Proteins co-purifying with HA-tagged Ino80 from fission yeast, compared with untagged cells

Ino80 is the ATPase at the core of the Ino80 chromatin remodelling complex, which repositions and exchanges nucleosomes. Fission yeast cells carrying a triple-HA-tagged Ino80 were subjected to anti-HA pull-down, and the same procedure on untagged cells gave the background.

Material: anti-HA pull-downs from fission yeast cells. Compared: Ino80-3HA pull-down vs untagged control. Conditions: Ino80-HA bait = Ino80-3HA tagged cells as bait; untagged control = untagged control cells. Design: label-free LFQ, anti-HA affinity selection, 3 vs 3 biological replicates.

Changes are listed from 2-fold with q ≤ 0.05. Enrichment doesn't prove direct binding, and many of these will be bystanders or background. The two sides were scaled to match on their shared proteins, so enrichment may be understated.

Of 335 proteins compared, 109 were enriched.

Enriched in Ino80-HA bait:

| gene name | protein | fold | replicates agreeing |
| --- | --- | --- | --- |
| SPAC664.02c | Probable actin-related protein 8 | 13000-fold | 3/3 |
| arp5 | Actin-like protein arp5 | 2300-fold | 3/3 |
| rvb2 | RuvB-like helicase 2 | 660-fold | 3/3 |
| rvb1 | RuvB-like helicase 1 | 600-fold | 3/3 |
| top2 | DNA topoisomerase 2 | 200-fold | 3/3 |
| hht1 | Histone H3.1/H3.2 | 110-fold | 3/3 |
| tfg3 | Transcription initiation factor TFIID subunit 14 | 100-fold | 3/3 |
| snf21 | Chromatin structure-remodeling complex subunit snf21 | 88-fold | 3/3 |
| SPBC28F2.11 | HMG box-containing protein C28F2.11 | 64-fold | 3/3 |
| rpb1 | DNA-directed RNA polymerase II subunit rpb1 | 59-fold | 3/3 |
| spt5 | Transcription elongation factor spt5 | 50-fold | 3/3 |
| htb1 | Histone H2B-alpha | 46-fold | 3/3 |
| rpb2 | DNA-directed RNA polymerase II subunit RPB2 | 34-fold | 3/3 |
| hhf1 | Histone H4 | 33-fold | 3/3 |
| hta1/hta2 | Histone H2A-alpha | 32-fold | 3/3 |
| mot1 | TATA-binding protein-associated factor mot1 | 22-fold | 3/3 |
| sap1 | Switch-activating protein 1 | 14-fold | 3/3 |
| act1 | Actin | 10-fold | 3/3 |
| spt16 | FACT complex subunit spt16 | 6.9-fold | 3/3 |
| rpb5 | DNA-directed RNA polymerases I, II, and III subunit RPABC1 | 6.1-fold | 3/3 |
| cmb1 | Cytosine-containing mismatch-binding protein 1 | 5.2-fold | 3/3 |
| vps1 | Vacuolar protein sorting-associated protein 1 | 5.2-fold | 3/3 |
| ssa1 | Probable heat shock protein ssa1 | 5.2-fold | 3/3 |
| pob3 | FACT complex subunit pob3 | 4.7-fold | 3/3 |
| cdc22 | Ribonucleoside-diphosphate reductase large chain | 3.2-fold | 3/3 |
| SPAC25G10.08 | Eukaryotic translation initiation factor 3 subunit B | 3.1-fold | 3/3 |
| rpt3 | 26S proteasome regulatory subunit 6B homolog | 3-fold | 3/3 |
| tif35 | Eukaryotic translation initiation factor 3 subunit G | 2.8-fold | 3/3 |
| int6 | Eukaryotic translation initiation factor 3 subunit E | 2.7-fold | 3/3 |
| rpn2 | 26S proteasome regulatory subunit rpn2 | 2.5-fold | 3/3 |
| rpt1 | 26S proteasome regulatory subunit 7 homolog | 2.3-fold | 3/3 |
| tif32 | Eukaryotic translation initiation factor 3 subunit A | 2.2-fold | 3/3 |
| rps101 | Small ribosomal subunit protein eS1A | 2.1-fold | 3/3 |
| sum1 | Eukaryotic translation initiation factor 3 subunit I | 2-fold | 3/3 |

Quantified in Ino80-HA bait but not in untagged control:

| gene name | name | replicates detected |
| --- | --- | --- |
| ino80 | Chromatin-remodeling ATPase INO80 | 3/3 |
| SPAC10F6.08c | HMG box-containing protein C10F6.08c | 3/3 |
| ies6 | Chromatin-remodeling complex subunit ies6 | 3/3 |
| iec1 | INO80 complex subunit 1 | 3/3 |
| iec3 | INO80 complex subunit 3 | 3/3 |
| ies2 | INO80 complex subunit 2 | 3/3 |
| iec5 | INO80 complex subunit 5 | 3/3 |
| ssr1 | SWI/SNF and RSC complexes subunit ssr1 | 3/3 |
| hip1 | Protein hir1 | 3/3 |
| rsc1 | Chromatin structure-remodeling complex subunit rsc1 | 3/3 |
| rsc58 | Chromatin structure-remodeling complex subunit rsc58 | 3/3 |
| mug183 | Meiotically up-regulated gene 183 protein | 3/3 |
| arp9 | SWI/SNF and RSC complexes subunit arp9 | 3/3 |
| hip3 | Histone transcription regulator 3 homolog | 3/3 |
| ssr3 | SWI/SNF and RSC complexes subunit ssr3 | 3/3 |
| rsc4 | Chromatin structure-remodeling complex subunit rsc4 | 3/3 |
| sfh1 | Chromatin structure-remodeling complex subunit sfh1 | 3/3 |
| ssr4 | SWI/SNF and RSC complexes subunit ssr4 | 3/3 |
| rsc7 | Chromatin structure-remodeling complex subunit rsc7 | 3/3 |
| arp42 | SWI/SNF and RSC complexes subunit arp42 | 3/3 |
| SPCC16C4.20c | Uncharacterized protein C16C4.20c | 3/3 |
| bdf1 | SWR1 complex bromodomain subunit bdf1 | 3/3 |
| slm9 | Histone transcription regulator slm9 | 3/3 |
| tra2 | NuA4 acetyltransferase complex subunit Tra2 | 3/3 |
| spt6 | Transcription elongation factor spt6 | 3/3 |
| hpc2 | Histone promoter control protein 2 | 3/3 |
| eaf7 | Probable chromatin modification-related protein eaf7 | 3/3 |
| tbp1 | TATA-box-binding protein | 3/3 |
| top1 | DNA topoisomerase 1 | 3/3 |
| alp13 | Chromatin modification-related protein eaf3 | 3/3 |
| bur6 | Transcription regulator complex subunit bur6 | 3/3 |
| iws1 | Transcription factor iws1 | 3/3 |
| hrp3 | Chromodomain helicase hrp3 | 3/3 |
| abo1 | ATPase histone chaperone abo1 | 3/3 |
| taf6 | SAGA complex/transcription factor TFIID complex subunit Taf6 | 3/3 |
| vid21 | Chromatin modification-related protein vid21 | 3/3 |
| abp2 | ARS-binding protein 2 | 3/3 |
| taf5 | SAGA complex/transcription factor TFIID complex subunit Taf5 | 3/3 |
| nto1 | Mst2 complex subunit nto1 | 3/3 |
| rpb3 | DNA-directed RNA polymerase II subunit RPB3 | 3/3 |
| tra1 | SAGA complex/NuA4 acetyltransferase complex subunit Tra1 | 3/3 |
| rpb7 | DNA-directed RNA polymerase II subunit rpb7 | 3/3 |
| rpb8 | DNA-directed RNA polymerases I, II, and III subunit RPABC3 | 3/3 |
| rpc37 | DNA-directed RNA polymerase III subunit rpc5 | 3/3 |
| taf12 | SAGA complex/transcription factor TFIID complex subunit Taf12 | 3/3 |
| rpn502 |  | 3/3 |
| SPAC1F7.09c | Probable allantoicase | 3/3 |
| rpc1 | DNA-directed RNA polymerase III subunit rpc1 | 3/3 |
| swc4 | SWR1-complex protein 4 | 3/3 |
| mst2 | Histone acetyltransferase mst2 | 3/3 |
| rpb4 | DNA-directed RNA polymerase II subunit rpb4 | 3/3 |
| png1 | Chromatin modification-related protein png1 | 3/3 |
| rpc2 | DNA-directed RNA polymerase III subunit RPC2 | 3/3 |
| eaf6 | Chromatin modification-related protein eaf6 | 3/3 |
| pap1 | AP-1-like transcription factor | 3/3 |
| spp27 | Upstream activation factor subunit spp27 | 3/3 |
| pst2 | Paired amphipathic helix protein pst2 | 3/3 |
| taf9 | SAGA complex/transcription factor TFIID complex subunit Taf9 | 3/3 |
| ncb2 | Negative cofactor 2 complex subunit beta | 3/3 |
| swr1 | Helicase swr1 | 3/3 |
| bdc1 | Bromodomain-containing protein 1 | 3/3 |
| rpc82 | DNA-directed RNA polymerase III subunit rpc3 | 3/3 |
| taf4 | Transcription initiation factor TFIID subunit 4 | 3/3 |
| bdp1 | Transcription factor TFIIIB component B'' | 3/3 |
| orc3 | Origin recognition complex subunit 3 | 3/3 |
| msc1 | Multicopy suppressor of chk1 protein 1 | 3/3 |
| rpl1701 | Large ribosomal subunit protein uL22A | 3/3 |
| slt1 | Protein slt1 | 3/3 |
| zas1 | Zinc finger protein zas1 | 3/3 |
| brf1 | Transcription factor IIIB 60 kDa subunit | 3/3 |
| spt4 | Transcription elongation factor spt4 | 3/3 |
| pdp3 | PWWP domain-containing protein 3 | 3/3 |
| rpb10 | DNA-directed RNA polymerases I, II, and III subunit RPABC5 | 3/3 |
| yaf9 | Protein AF-9 homolog | 3/3 |
| epl1 | Enhancer of polycomb-like protein 1 | 3/3 |

Ino80 itself and its known partners lead the list: Arp8, Arp5, Rvb1 and Rvb2 are strongly enriched, and Ies2, Ies6, Iec1, Iec3 and Iec5 are detected only with the bait. Several RSC remodeller subunits (Snf21, Rsc1, Rsc58, Arp9, Ssr1) also appear, together with RNA polymerase II and nucleosomal histones. These may reflect co-purifying chromatin rather than stable complexes with Ino80.